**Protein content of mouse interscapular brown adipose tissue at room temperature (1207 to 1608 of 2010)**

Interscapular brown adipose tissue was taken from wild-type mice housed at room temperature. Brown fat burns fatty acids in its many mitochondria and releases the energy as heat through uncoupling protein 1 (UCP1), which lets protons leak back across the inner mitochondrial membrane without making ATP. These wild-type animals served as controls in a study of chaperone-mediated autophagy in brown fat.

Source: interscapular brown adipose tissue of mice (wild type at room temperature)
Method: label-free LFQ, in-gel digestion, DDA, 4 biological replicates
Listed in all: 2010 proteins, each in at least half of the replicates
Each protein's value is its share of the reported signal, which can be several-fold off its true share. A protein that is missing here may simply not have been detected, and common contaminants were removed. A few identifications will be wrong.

| gene | name | abundance (ppm) | seen in |
| --- | --- | --- | --- |
| Psmb7 | Proteasome subunit beta type-7 | 60 | 4/4 |
| Psmc5 | 26S proteasome regulatory subunit 8 | 60 | 4/4 |
| Copb2 | Coatomer subunit beta' | 60 | 4/4 |
| Erap1 | Endoplasmic reticulum aminopeptidase 1 | 60 | 4/4 |
| Sec61a1 | Protein transport protein Sec61 subunit alpha isoform 1 | 60 | 4/4 |
| Mrps15 | Small ribosomal subunit protein uS15m | 60 | 4/4 |
| Epb41l2 | Band 4.1-like protein 2 | 59 | 4/4 |
| Gbp2 | Guanylate-binding protein 2 | 59 | 4/4 |
| Mcur1 | Mitochondrial calcium uniporter regulator 1 | 59 | 4/4 |
| Cds2 | Phosphatidate cytidylyltransferase 2 | 59 | 4/4 |
| Ppp1ca | Serine/threonine-protein phosphatase PP1-alpha catalytic subunit | 59 | 4/4 |
| Col4a2 | Collagen alpha-2(IV) chain | 59 | 4/4 |
| Slc25a12 | Electrogenic aspartate/glutamate antiporter SLC25A12, mitochondrial | 59 | 4/4 |
| Cops7a | COP9 signalosome complex subunit 7a | 59 | 4/4 |
| Rhot1 | Mitochondrial Rho GTPase 1 | 59 | 4/4 |
| Bckdk | Branched-chain alpha-ketoacid dehydrogenase kinase | 59 | 3/4 |
| Atp6v1e1 | V-type proton ATPase subunit E 1 | 59 | 4/4 |
| Mrps2 | Small ribosomal subunit protein uS2m | 59 | 4/4 |
| Fitm2 | Acyl-coenzyme A diphosphatase FITM2 | 58 | 3/4 |
| Sgpl1 | Sphingosine-1-phosphate lyase 1 | 58 | 4/4 |
| Nars1 | Asparagine--tRNA ligase, cytoplasmic | 58 | 4/4 |
| Capn1 | Calpain-1 catalytic subunit | 58 | 4/4 |
| Pitrm1 | Presequence protease, mitochondrial | 58 | 4/4 |
| Hk1 | Hexokinase-1 | 58 | 4/4 |
| Uqcc1 | Ubiquinol-cytochrome c reductase complex assembly factor 1 | 58 | 3/4 |
| Cavin3 | Caveolae-associated protein 3 | 58 | 4/4 |
| Lmnb1 | Lamin-B1 | 58 | 3/4 |
| Itga1 | Integrin alpha-1 | 58 | 4/4 |
| Etf1 | Eukaryotic peptide chain release factor subunit 1 | 58 | 4/4 |
| Orm1 | Alpha-1-acid glycoprotein 1 | 58 | 4/4 |
| Pdlim5 | PDZ and LIM domain protein 5 | 58 | 3/4 |
| Ephx1 | Epoxide hydrolase 1 | 58 | 4/4 |
| Hnrnpul1 | Heterogeneous nuclear ribonucleoprotein U-like protein 1 | 58 | 4/4 |
| Tor1aip1 | Torsin-1A-interacting protein 1 | 57 | 4/4 |
| Sirt2 | NAD-dependent protein deacetylase sirtuin-2 | 57 | 4/4 |
| Serpinf2 | Alpha-2-antiplasmin | 57 | 4/4 |
| Ctbp1 | C-terminal-binding protein 1 | 57 | 4/4 |
| Dynlrb1 | Dynein light chain roadblock-type 1 | 57 | 4/4 |
| Gnai1 | Guanine nucleotide-binding protein G(i) subunit alpha-1 | 57 | 4/4 |
| Mrpl2 | Large ribosomal subunit protein uL2m | 57 | 4/4 |
| Col1a1 | Collagen alpha-1(I) chain | 57 | 4/4 |
| Cox15 | Heme A synthase COX15 | 57 | 4/4 |
| Timm8b | Mitochondrial import inner membrane translocase subunit Tim8 B | 57 | 4/4 |
| F13a1 | Coagulation factor XIII A chain | 57 | 4/4 |
| Pnpt1 | Polyribonucleotide nucleotidyltransferase 1, mitochondrial | 57 | 4/4 |
| Nid2 | Nidogen-2 | 57 | 4/4 |
| Vps26b | Vacuolar protein sorting-associated protein 26B | 57 | 4/4 |
| Mapk1 | Mitogen-activated protein kinase 1 | 57 | 4/4 |
| Tbrg4 | FAST kinase domain-containing protein 4 | 57 | 4/4 |
| Cpne3 | Copine-3 | 57 | 4/4 |
| Uso1 | General vesicular transport factor p115 | 56 | 3/4 |
| Eif2s2 | Eukaryotic translation initiation factor 2 subunit 2 | 56 | 4/4 |
| Cmbl | Carboxymethylenebutenolidase homolog | 56 | 4/4 |
| Npm1 | Nucleophosmin | 56 | 4/4 |
| Qki | KH domain-containing RNA-binding protein QKI | 56 | 3/4 |
| Ppp5c | Serine/threonine-protein phosphatase 5 | 56 | 4/4 |
| Sirt3 | NAD-dependent protein deacetylase sirtuin-3 | 56 | 4/4 |
| Pfkfb1 | 6-phosphofructo-2-kinase/fructose-2,6-bisphosphatase 1 | 56 | 4/4 |
| Csnk2a1 | Casein kinase II subunit alpha | 56 | 3/4 |
| Kdsr | 3-ketodihydrosphingosine reductase | 56 | 4/4 |
| Copa | Coatomer subunit alpha | 56 | 4/4 |
| Anxa11 | Annexin A11 | 56 | 4/4 |
| Tars1 | Threonine--tRNA ligase 1, cytoplasmic | 56 | 4/4 |
| Rnpep | Aminopeptidase B | 56 | 4/4 |
| Cops3 | COP9 signalosome complex subunit 3 | 56 | 4/4 |
| Caprin1 | Caprin-1 | 56 | 4/4 |
| Dnm2 | Dynamin-2 | 56 | 4/4 |
| Gnai3 | Guanine nucleotide-binding protein G(i) subunit alpha-3 | 56 | 4/4 |
| Stt3b | Dolichyl-diphosphooligosaccharide--protein glycosyltransferase subunit STT3B | 56 | 4/4 |
| Cmpk2 | UMP-CMP kinase 2, mitochondrial | 56 | 4/4 |
| Mrpl40 | Large ribosomal subunit protein mL40 | 55 | 3/4 |
| Eif5 | Eukaryotic translation initiation factor 5 | 55 | 4/4 |
| Farsb | Phenylalanine--tRNA ligase beta subunit | 55 | 4/4 |
| Gimap4 | GTPase IMAP family member 4 | 55 | 4/4 |
| Eif3a | Eukaryotic translation initiation factor 3 subunit A | 55 | 4/4 |
| Col15a1 | Collagen alpha-1(XV) chain | 55 | 4/4 |
| Nedd4 | E3 ubiquitin-protein ligase NEDD4 | 55 | 4/4 |
| Aldh1a1 | Aldehyde dehydrogenase 1A1 | 55 | 4/4 |
| Emc7 | Endoplasmic reticulum membrane protein complex subunit 7 | 55 | 4/4 |
| Tinagl1 | Tubulointerstitial nephritis antigen-like | 55 | 3/4 |
| Cfb | Complement factor B | 55 | 4/4 |
| Sorbs1 | Sorbin and SH3 domain-containing protein 1 | 55 | 4/4 |
| F11r | Junctional adhesion molecule A | 55 | 4/4 |
| Agpat1 | 1-acyl-sn-glycerol-3-phosphate acyltransferase alpha | 55 | 4/4 |
| Khsrp | Far upstream element-binding protein 2 | 55 | 4/4 |
| Ssr1 | Translocon-associated protein subunit alpha | 55 | 4/4 |
| Phospho1 | Phosphoethanolamine/phosphocholine phosphatase | 54 | 4/4 |
| Timm22 | Mitochondrial import inner membrane translocase subunit Tim22 | 54 | 4/4 |
| Eif3c | Eukaryotic translation initiation factor 3 subunit C | 54 | 4/4 |
| Psmd12 | 26S proteasome non-ATPase regulatory subunit 12 | 54 | 4/4 |
| Nudc | Nuclear migration protein nudC | 54 | 4/4 |
| Art3 | Ecto-ADP-ribosyltransferase 3 | 54 | 4/4 |
| Hdhd2 | Haloacid dehalogenase-like hydrolase domain-containing protein 2 | 54 | 4/4 |
| Rpia | Ribose-5-phosphate isomerase | 54 | 4/4 |
| Ndufaf2 | NADH dehydrogenase [ubiquinone] 1 alpha subcomplex assembly factor 2 | 54 | 4/4 |
| Cacybp | Calcyclin-binding protein | 54 | 3/4 |
| Sqor | Sulfide:quinone oxidoreductase, mitochondrial | 54 | 4/4 |
| Rhot2 | Mitochondrial Rho GTPase 2 | 54 | 4/4 |
| Naga | Alpha-N-acetylgalactosaminidase | 54 | 4/4 |
| Mfn2 | Mitofusin-2 | 54 | 4/4 |
| Tmem33 | Transmembrane protein 33 | 54 | 4/4 |
| Mrpl23 | Large ribosomal subunit protein uL23m | 53 | 4/4 |
| Ca5b | Carbonic anhydrase 5B, mitochondrial | 53 | 4/4 |
| Rhog | Rho-related GTP-binding protein RhoG | 53 | 4/4 |
| Cops8 | COP9 signalosome complex subunit 8 | 53 | 4/4 |
| Rab21 | Ras-related protein Rab-21 | 53 | 4/4 |
| Lamc1 | Laminin subunit gamma-1 | 53 | 4/4 |
| Nmt1 | Glycylpeptide N-tetradecanoyltransferase 1 | 53 | 4/4 |
| Scpep1 | Retinoid-inducible serine carboxypeptidase | 53 | 4/4 |
| Arl6ip5 | PRA1 family protein 3 | 53 | 4/4 |
| Adissp | Adipose-secreted signaling protein | 53 | 2/4 |
| Arcn1 | Coatomer subunit delta | 53 | 4/4 |
| Hp1bp3 | Heterochromatin protein 1-binding protein 3 | 53 | 4/4 |
| Pck2 | Phosphoenolpyruvate carboxykinase [GTP], mitochondrial | 53 | 4/4 |
| Ambp | Protein AMBP | 53 | 4/4 |
| Mme | Neprilysin | 53 | 4/4 |
| Fxr1 | RNA-binding protein FXR1 | 52 | 4/4 |
| Nucb1 | Nucleobindin-1 | 52 | 4/4 |
| C4b | Complement C4-B | 52 | 4/4 |
| Prpf19 | Pre-mRNA-processing factor 19 | 52 | 3/4 |
| Ruvbl1 | RuvB-like 1 | 52 | 4/4 |
| Rraga/Rragb | Ras-related GTP-binding protein A | 52 | 3/4 |
| Ndufaf3 | NADH dehydrogenase [ubiquinone] 1 alpha subcomplex assembly factor 3 | 52 | 4/4 |
| Ppt1 | Palmitoyl-protein thioesterase 1 | 52 | 4/4 |
| Acp6 | Lysophosphatidic acid phosphatase type 6 | 52 | 4/4 |
| Crls1 | Cardiolipin synthase (CMP-forming) | 52 | 4/4 |
| Hdhd3 | Haloacid dehalogenase-like hydrolase domain-containing protein 3 | 52 | 4/4 |
| Slc25a10 | Mitochondrial dicarboxylate carrier | 52 | 4/4 |
| Fkbp3 | Peptidyl-prolyl cis-trans isomerase FKBP3 | 52 | 4/4 |
| Add1 | Alpha-adducin | 52 | 4/4 |
| Ctnna1 | Catenin alpha-1 | 52 | 4/4 |
| Aldh3a2 | Aldehyde dehydrogenase family 3 member A2 | 52 | 4/4 |
| Dnajc11 | DnaJ homolog subfamily C member 11 | 52 | 4/4 |
| Lipt1 | Lipoyl amidotransferase LIPT1, mitochondrial | 52 | 4/4 |
| Prep | Prolyl endopeptidase | 52 | 4/4 |
| Arpc2 | Actin-related protein 2/3 complex subunit 2 | 52 | 4/4 |
| H2ax | Histone H2AX | 52 | 4/4 |
| Acp5 | Tartrate-resistant acid phosphatase type 5 | 52 | 4/4 |
| Mrps30 | Large ribosomal subunit protein mL65 | 52 | 4/4 |
| Surf1 | Surfeit locus protein 1 | 51 | 4/4 |
| Chkb | Choline/ethanolamine kinase | 51 | 4/4 |
| Psmd7 | 26S proteasome non-ATPase regulatory subunit 7 | 51 | 4/4 |
| Pcyt2 | Ethanolamine-phosphate cytidylyltransferase | 51 | 4/4 |
| Hprt1 | Hypoxanthine-guanine phosphoribosyltransferase | 51 | 4/4 |
| Nadk2 | NAD kinase 2, mitochondrial | 51 | 4/4 |
| Sar1a | Small COPII coat GTPase SAR1A | 51 | 4/4 |
| Dnaja1 | DnaJ homolog subfamily A member 1 | 51 | 4/4 |
| Nfs1 | Cysteine desulfurase | 51 | 4/4 |
| Cope | Coatomer subunit epsilon | 51 | 4/4 |
| Pdcd6ip | Programmed cell death 6-interacting protein | 51 | 4/4 |
| Rragc | Ras-related GTP-binding protein C | 51 | 4/4 |
| Nmnat3 | Nicotinamide/nicotinic acid mononucleotide adenylyltransferase 3 | 51 | 4/4 |
| Lmnb2 | Lamin-B2 | 50 | 4/4 |
| Mrpl19 | Large ribosomal subunit protein bL19m | 50 | 4/4 |
| Stx4 | Syntaxin-4 | 50 | 4/4 |
| Eml2 | Echinoderm microtubule-associated protein-like 2 | 50 | 4/4 |
| Ddah2 | Putative hydrolase DDAH2 | 50 | 4/4 |
| S100a11 | Protein S100-A11 | 50 | 4/4 |
| Gypc | Glycophorin-C | 50 | 3/4 |
| Nsf | Vesicle-fusing ATPase | 50 | 4/4 |
| Asph | Aspartyl/asparaginyl beta-hydroxylase | 50 | 4/4 |
| Lama2 | Laminin subunit alpha-2 | 50 | 4/4 |
| Slc25a32 | Solute carrier family 25 member 32 | 50 | 4/4 |
| Eloc | Elongin-C | 50 | 4/4 |
| Itga6 | Integrin alpha-6 | 49 | 4/4 |
| Sars2 | Serine--tRNA ligase, mitochondrial | 49 | 4/4 |
| Mmab | Corrinoid adenosyltransferase MMAB | 49 | 4/4 |
| Srprb | Signal recognition particle receptor subunit beta | 49 | 4/4 |
| Rexo2 | Oligoribonuclease, mitochondrial | 49 | 4/4 |
| Nipsnap3b | Protein NipSnap homolog 3B | 49 | 4/4 |
| Snd1 | Staphylococcal nuclease domain-containing protein 1 | 49 | 4/4 |
| Carhsp1 | Calcium-regulated heat stable protein 1 | 49 | 2/4 |
| H1-1 | Histone H1.1 | 49 | 3/4 |
| Sec31a | Protein transport protein Sec31A | 49 | 4/4 |
| Hars2 | Histidine--tRNA ligase, mitochondrial | 49 | 4/4 |
| Eprs1 | Bifunctional glutamate/proline--tRNA ligase | 49 | 4/4 |
| Pts | 6-pyruvoyl tetrahydrobiopterin synthase | 49 | 4/4 |
| Preb | Guanine nucleotide-exchange factor SEC12 | 49 | 4/4 |
| Apip | Methylthioribulose-1-phosphate dehydratase | 49 | 4/4 |
| Nsfl1c | NSFL1 cofactor p47 | 49 | 4/4 |
| Psmd5 | 26S proteasome non-ATPase regulatory subunit 5 | 49 | 4/4 |
| Snrpa | U1 small nuclear ribonucleoprotein A | 48 | 3/4 |
| Gmps | GMP synthase [glutamine-hydrolyzing] | 48 | 4/4 |
| Copz1 | Coatomer subunit zeta-1 | 48 | 4/4 |
| Mrps28 | Small ribosomal subunit protein bS1m | 48 | 4/4 |
| Myoz1 | Myozenin-1 | 48 | 3/4 |
| Hmox2 | Heme oxygenase 2 | 48 | 4/4 |
| Mrpl16 | Large ribosomal subunit protein uL16m | 48 | 4/4 |
| Atp6v1h | V-type proton ATPase subunit H | 48 | 4/4 |
| Mrps7 | Small ribosomal subunit protein uS7m | 48 | 4/4 |
| Ppcs | Phosphopantothenate--cysteine ligase | 48 | 3/4 |
| Ssbp1 | Single-stranded DNA-binding protein, mitochondrial | 48 | 4/4 |
| Urod | Uroporphyrinogen decarboxylase | 48 | 4/4 |
| Ykt6 | Synaptobrevin homolog YKT6 | 48 | 4/4 |
| Pecr | Peroxisomal trans-2-enoyl-CoA reductase | 48 | 4/4 |
| Myg1 | MYG1 exonuclease | 47 | 4/4 |
| Lars2 | Probable leucine--tRNA ligase, mitochondrial | 47 | 4/4 |
| Ube2k | Ubiquitin-conjugating enzyme E2 K | 47 | 4/4 |
| Ap2a2 | AP-2 complex subunit alpha-2 | 47 | 4/4 |
| Mrpl9 | Large ribosomal subunit protein bL9m | 47 | 4/4 |
| Ehhadh | Peroxisomal bifunctional enzyme | 47 | 4/4 |
| Otub1 | Ubiquitin thioesterase OTUB1 | 47 | 4/4 |
| Flad1 | FAD synthase | 47 | 4/4 |
| Asl | Argininosuccinate lyase | 47 | 4/4 |
| Gss | Glutathione synthetase | 47 | 4/4 |
| Sncg | Gamma-synuclein | 47 | 4/4 |
| Gstt1 | Glutathione S-transferase theta-1 | 47 | 4/4 |
| Samhd1 | Deoxynucleoside triphosphate triphosphohydrolase SAMHD1 | 47 | 4/4 |
| Cd47 | Leukocyte surface antigen CD47 | 47 | 3/4 |
| Anpep | Aminopeptidase N | 47 | 4/4 |
| Mcat | Malonyl-CoA-acyl carrier protein transacylase, mitochondrial | 46 | 4/4 |
| Rdh13 | Retinol dehydrogenase 13 | 46 | 4/4 |
| Ergic1 | Endoplasmic reticulum-Golgi intermediate compartment protein 1 | 46 | 4/4 |
| Gfus | GDP-L-fucose synthase | 46 | 4/4 |
| Mrpl50 | Large ribosomal subunit protein mL50 | 46 | 4/4 |
| Rpl32/Rpl32-ps | Large ribosomal subunit protein eL32 | 46 | 3/4 |
| Slc3a2 | Amino acid transporter heavy chain SLC3A2 | 46 | 4/4 |
| Mrpl21 | Large ribosomal subunit protein bL21m | 46 | 4/4 |
| Snx5 | Sorting nexin-5 | 46 | 4/4 |
| Ddx6 | Probable ATP-dependent RNA helicase DDX6 | 46 | 3/4 |
| Hspb6 | Heat shock protein beta-6 | 46 | 2/4 |
| Eif3d | Eukaryotic translation initiation factor 3 subunit D | 46 | 4/4 |
| Abcb10 | ATP-binding cassette sub-family B member 10, mitochondrial | 46 | 4/4 |
| Tmem120a | Transmembrane protein 120A | 46 | 3/4 |
| Nudt21 | Cleavage and polyadenylation specificity factor subunit 5 | 46 | 4/4 |
| Mapre1 | Microtubule-associated protein RP/EB family member 1 | 46 | 4/4 |
| Entpd5 | Ectonucleoside triphosphate diphosphohydrolase 5 | 46 | 4/4 |
| Add3 | Gamma-adducin | 46 | 4/4 |
| Hnrnpul2 | Heterogeneous nuclear ribonucleoprotein U-like protein 2 | 46 | 3/4 |
| Fam210a | Protein FAM210A | 45 | 4/4 |
| Capg | Macrophage-capping protein | 45 | 4/4 |
| Dpp3 | Dipeptidyl peptidase 3 | 45 | 4/4 |
| Cotl1 | Coactosin-like protein | 45 | 4/4 |
| Maip1 | m-AAA protease-interacting protein 1, mitochondrial | 45 | 4/4 |
| Rps21 | Small ribosomal subunit protein eS21 | 45 | 4/4 |
| Mrpl24 | Large ribosomal subunit protein uL24m | 45 | 4/4 |
| Gng12 | Guanine nucleotide-binding protein G(I)/G(S)/G(O) subunit gamma-12 | 45 | 3/4 |
| Ldah | Lipid droplet-associated hydrolase | 45 | 4/4 |
| Nudt7 | Peroxisomal coenzyme A diphosphatase NUDT7 | 45 | 4/4 |
| Mavs | Mitochondrial antiviral-signaling protein | 45 | 4/4 |
| Aldh3b2 | Aldehyde dehydrogenase family 3 member B2 | 45 | 4/4 |
| Pitpnb | Phosphatidylinositol transfer protein beta isoform | 45 | 4/4 |
| Dnaja2 | DnaJ homolog subfamily A member 2 | 45 | 4/4 |
| Acot11 | Acyl-coenzyme A thioesterase 11 | 45 | 4/4 |
| Tiprl | TIP41-like protein | 45 | 3/4 |
| Ubxn1 | UBX domain-containing protein 1 | 45 | 3/4 |
| Ap1s1 | AP-1 complex subunit sigma-1A | 45 | 4/4 |
| Picalm | Phosphatidylinositol-binding clathrin assembly protein | 45 | 4/4 |
| Hdhd5 | Haloacid dehalogenase-like hydrolase domain-containing 5 | 45 | 4/4 |
| Eif3j1/Eif3j2 | Eukaryotic translation initiation factor 3 subunit J-A | 45 | 4/4 |
| Higd2a | HIG1 domain family member 2A | 45 | 3/4 |
| Hsph1 | Heat shock protein 105 kDa | 45 | 4/4 |
| Pafah1b2 | Platelet-activating factor acetylhydrolase IB subunit alpha2 | 45 | 4/4 |
| Fus | RNA-binding protein FUS | 44 | 4/4 |
| Mrps24 | Small ribosomal subunit protein uS3m | 44 | 3/4 |
| Scfd1 | Sec1 family domain-containing protein 1 | 44 | 4/4 |
| Copg1 | Coatomer subunit gamma-1 | 44 | 4/4 |
| Gna13 | Guanine nucleotide-binding protein subunit alpha-13 | 44 | 4/4 |
| Lgals12 | Galectin-12 | 44 | 4/4 |
| Stim1 | Stromal interaction molecule 1 | 44 | 4/4 |
| Nras/Hras/Kras | GTPase NRas | 44 | 3/4 |
| Pycr3 | Pyrroline-5-carboxylate reductase 3 | 44 | 4/4 |
| Egfr | Epidermal growth factor receptor | 44 | 4/4 |
| Armc1 | Armadillo repeat-containing protein 1 | 44 | 4/4 |
| Apobec2 | C->U-editing enzyme APOBEC-2 | 44 | 3/4 |
| Sugt1 | Protein SGT1 homolog | 44 | 4/4 |
| Hspa4l | Heat shock 70 kDa protein 4L | 44 | 4/4 |
| Tnpo1 | Transportin-1 | 44 | 4/4 |
| Pdcd6 | Programmed cell death protein 6 | 44 | 3/4 |
| Eef1a2 | Elongation factor 1-alpha 2 | 44 | 2/4 |
| Mrps5 | Small ribosomal subunit protein uS5m | 44 | 4/4 |
| Sypl2 | Synaptophysin-like protein 2 | 44 | 3/4 |
| Actn1 | Alpha-actinin-1 | 44 | 3/4 |
| Ilk | Scaffold protein ILK | 44 | 3/4 |
| Kpna4 | Importin subunit alpha-3 | 43 | 4/4 |
| Snrpd2 | Small nuclear ribonucleoprotein Sm D2 | 43 | 4/4 |
| Dhx9 | ATP-dependent RNA helicase A | 43 | 4/4 |
| Apex1 | DNA repair nuclease/redox regulator APEX1 | 43 | 4/4 |
| Sh3glb2 | Endophilin-B2 | 43 | 4/4 |
| Creld1 | Protein disulfide isomerase Creld1 | 43 | 4/4 |
| Rps15 | Small ribosomal subunit protein uS19 | 43 | 3/4 |
| Clpb | Mitochondrial disaggregase | 43 | 4/4 |
| Mrpl1 | Large ribosomal subunit protein uL1m | 43 | 4/4 |
| H2-Q10 | H-2 class I histocompatibility antigen, Q10 alpha chain | 43 | 4/4 |
| RTRAF | RNA transcription, translation and transport factor protein | 43 | 4/4 |
| Crk | Adapter molecule crk | 43 | 4/4 |
| Ppox | Protoporphyrinogen oxidase | 43 | 4/4 |
| Mtfr1l | Mitochondrial fission regulator 1-like | 43 | 4/4 |
| Mrpl44 | Large ribosomal subunit protein mL44 | 43 | 4/4 |
| Vps13c | Intermembrane lipid transfer protein VPS13C | 43 | 4/4 |
| Rps23 | Small ribosomal subunit protein uS12 | 42 | 3/4 |
| Arhgdib | Rho GDP-dissociation inhibitor 2 | 42 | 4/4 |
| Manf | Mesencephalic astrocyte-derived neurotrophic factor | 42 | 3/4 |
| Eif3i | Eukaryotic translation initiation factor 3 subunit I | 42 | 4/4 |
| Arl3 | ADP-ribosylation factor-like protein 3 | 42 | 4/4 |
| Pepd | Xaa-Pro dipeptidase | 42 | 4/4 |
| Nudt2 | Bis(5'-nucleosyl)-tetraphosphatase [asymmetrical] | 42 | 4/4 |
| Uggt1 | UDP-glucose:glycoprotein glucosyltransferase 1 | 42 | 4/4 |
| Yars1 | Tyrosine--tRNA ligase, cytoplasmic | 41 | 4/4 |
| Rpl26 | Large ribosomal subunit protein uL24 | 41 | 3/4 |
| Ralb | Ras-related protein Ral-B | 41 | 4/4 |
| Apoc3 | Apolipoprotein C-III | 41 | 4/4 |
| Podxl | Podocalyxin | 41 | 3/4 |
| Sod3 | Extracellular superoxide dismutase [Cu-Zn] | 41 | 4/4 |
| Dcps | m7GpppX diphosphatase | 41 | 4/4 |
| Inpp1 | Inositol polyphosphate 1-phosphatase | 41 | 4/4 |
| Parp1 | Poly [ADP-ribose] polymerase 1 | 41 | 3/4 |
| Snx3 | Sorting nexin-3 | 41 | 4/4 |
| FAM120A | Constitutive coactivator of PPAR-gamma-like protein 1 | 41 | 4/4 |
| Nae1 | NEDD8-activating enzyme E1 regulatory subunit | 40 | 3/4 |
| Sec23a | Protein transport protein Sec23A | 40 | 4/4 |
| Dynlt3 | Dynein light chain Tctex-type 3 | 40 | 3/4 |
| Tpp2 | Tripeptidyl-peptidase 2 | 40 | 3/4 |
| Ehd4 | EH domain-containing protein 4 | 40 | 3/4 |
| Itsn1 | Intersectin-1 | 40 | 4/4 |
| Thop1 | Thimet oligopeptidase | 40 | 3/4 |
| Eif1/Eif1b | Eukaryotic translation initiation factor 1 | 40 | 4/4 |
| Gfm2 | Ribosome-releasing factor 2, mitochondrial | 40 | 4/4 |
| Mcu | Calcium uniporter protein, mitochondrial | 40 | 4/4 |
| Lyplal1 | Lysophospholipase-like protein 1 | 40 | 4/4 |
| Akt2 | RAC-beta serine/threonine-protein kinase | 40 | 4/4 |
| Isoc2b | Isochorismatase domain-containing protein 2B | 40 | 4/4 |
| Phpt1 | 14 kDa phosphohistidine phosphatase | 40 | 3/4 |
| Uba3 | NEDD8-activating enzyme E1 catalytic subunit | 40 | 4/4 |
| Spg7 | Mitochondrial inner membrane m-AAA protease component paraplegin | 40 | 4/4 |
| Ddx1 | ATP-dependent RNA helicase DDX1 | 40 | 4/4 |
| Itih1 | Inter-alpha-trypsin inhibitor heavy chain H1 | 40 | 4/4 |
| Slc1a3 | Excitatory amino acid transporter 1 | 40 | 4/4 |
| Cdh5 | Cadherin-5 | 40 | 3/4 |
| Azgp1 | Zinc-alpha-2-glycoprotein | 40 | 3/4 |
| Sf3b3 | Splicing factor 3B subunit 3 | 40 | 4/4 |
| Timmdc1 | Complex I assembly factor TIMMDC1, mitochondrial | 40 | 3/4 |
| Stat1 | Signal transducer and activator of transcription 1 | 39 | 3/4 |
| Sephs2 | Selenide, water dikinase 2 | 39 | 4/4 |
| Epb41 | Protein 4.1 | 39 | 4/4 |
| Mrpl17 | Large ribosomal subunit protein bL17m | 39 | 4/4 |
| Scrn2 | Secernin-2 | 39 | 4/4 |
| Lpin1 | Phosphatidate phosphatase LPIN1 | 39 | 4/4 |
| Esam | Endothelial cell-selective adhesion molecule | 39 | 4/4 |
| Aars1 | Alanine--tRNA ligase, cytoplasmic | 39 | 4/4 |
| Serping1 | Plasma protease C1 inhibitor | 39 | 4/4 |
| Mtif2 | Translation initiation factor IF-2, mitochondrial | 39 | 3/4 |
| Arpc1a | Actin-related protein 2/3 complex subunit 1A | 39 | 4/4 |
| Lamb1 | Laminin subunit beta-1 | 39 | 4/4 |
| Parl | Presenilin-associated rhomboid-like protein, mitochondrial | 39 | 4/4 |
| Chp1 | Calcineurin B homologous protein 1 | 39 | 4/4 |
| Dhrs11 | Dehydrogenase/reductase SDR family member 11 | 39 | 3/4 |
| Tmlhe | Trimethyllysine dioxygenase, mitochondrial | 39 | 4/4 |
| Rpl35 | Large ribosomal subunit protein uL29 | 39 | 2/4 |
| Hspa12a | Heat shock 70 kDa protein 12A | 38 | 4/4 |
| Efhd2 | EF-hand domain-containing protein D2 | 38 | 3/4 |
| Cbr2 | Carbonyl reductase [NADPH] 2 | 38 | 4/4 |
| Dync1i2 | Cytoplasmic dynein 1 intermediate chain 2 | 38 | 4/4 |
| Eif4a3 | Eukaryotic initiation factor 4A-III | 38 | 4/4 |
| Fubp1 | Far upstream element-binding protein 1 | 38 | 4/4 |
| Ptpn11 | Tyrosine-protein phosphatase non-receptor type 11 | 38 | 3/4 |
| Vars2 | Valine--tRNA ligase, mitochondrial | 38 | 3/4 |
| Pak2 | Serine/threonine-protein kinase PAK 2 | 38 | 4/4 |
| Serpind1 | Heparin cofactor 2 | 38 | 4/4 |
| Pcbd2 | Pterin-4-alpha-carbinolamine dehydratase 2 | 38 | 2/4 |
| Dpm1 | Dolichol-phosphate mannosyltransferase subunit 1 | 38 | 4/4 |
| Cuta | Protein CutA | 38 | 3/4 |
| Mrps6 | Small ribosomal subunit protein bS6m | 38 | 4/4 |
| Memo1 | Protein MEMO1 | 38 | 4/4 |
| Apoc1 | Apolipoprotein C-I | 38 | 3/4 |
| Ahsa1 | Activator of 90 kDa heat shock protein ATPase homolog 1 | 38 | 3/4 |
| Nrp1 | Neuropilin-1 | 38 | 4/4 |
| Nomo1 | BOS complex subunit NOMO1 | 38 | 4/4 |
| Ssb | Lupus La protein homolog | 38 | 4/4 |
| Ppid | Peptidyl-prolyl cis-trans isomerase D | 38 | 4/4 |
| Mdp1 | Magnesium-dependent phosphatase 1 | 38 | 4/4 |
| Mtdh | Protein LYRIC | 38 | 3/4 |
| Ciapin1 | Anamorsin | 38 | 4/4 |
| Ap2m1 | AP-2 complex subunit mu | 38 | 3/4 |
| Adss2 | Adenylosuccinate synthetase isozyme 2 | 37 | 4/4 |
| Hdgf | Hepatoma-derived growth factor | 37 | 4/4 |
| Aarsd1 | Alanyl-tRNA editing protein Aarsd1 | 37 | 4/4 |
| Gfer | FAD-linked sulfhydryl oxidase ALR | 37 | 4/4 |
| Ppm1f | Protein phosphatase 1F | 37 | 4/4 |
| Dtd1 | D-aminoacyl-tRNA deacylase 1 | 37 | 3/4 |
| Plaa | Phospholipase A-2-activating protein | 37 | 4/4 |
| Sec13 | Protein SEC13 homolog | 37 | 4/4 |
| Gart | Trifunctional purine biosynthetic protein adenosine-3 | 37 | 4/4 |
| Acsl5 | Long-chain-fatty-acid--CoA ligase 5 | 37 | 4/4 |
| Paox | Peroxisomal N(1)-acetyl-spermine/spermidine oxidase | 37 | 4/4 |
| Miga2 | Mitoguardin 2 | 37 | 4/4 |
| Phyh | Phytanoyl-CoA dioxygenase, peroxisomal | 37 | 3/4 |
| Camk2d | Calcium/calmodulin-dependent protein kinase type II subunit delta | 37 | 4/4 |
| Palmd | Palmdelphin | 37 | 3/4 |
| Pgm3 | Phosphoacetylglucosamine mutase | 37 | 4/4 |
| Nherf2 | Na(+)/H(+) exchange regulatory cofactor NHE-RF2 | 37 | 4/4 |
| Metap2 | Methionine aminopeptidase 2 | 37 | 4/4 |
| Adrm1 | Proteasomal ubiquitin receptor ADRM1 | 36 | 4/4 |
| Ilf2 | Interleukin enhancer-binding factor 2 | 36 | 4/4 |
| Ctsa | Lysosomal protective protein | 36 | 3/4 |
| Magt1 | Dolichyl-diphosphooligosaccharide--protein glycosyltransferase subunit MAGT1 | 36 | 2/4 |
| Serpina3n | Serine protease inhibitor A3N | 36 | 3/4 |
| Adprs | ADP-ribosylhydrolase ARH3 | 36 | 4/4 |
| Lama4 | Laminin subunit alpha-4 | 36 | 4/4 |
| Myh9 | Myosin-9 | 36 | 4/4 |
| Rpl28 | Large ribosomal subunit protein eL28 | 36 | 4/4 |
| Akap1 | A-kinase anchor protein 1, mitochondrial | 36 | 4/4 |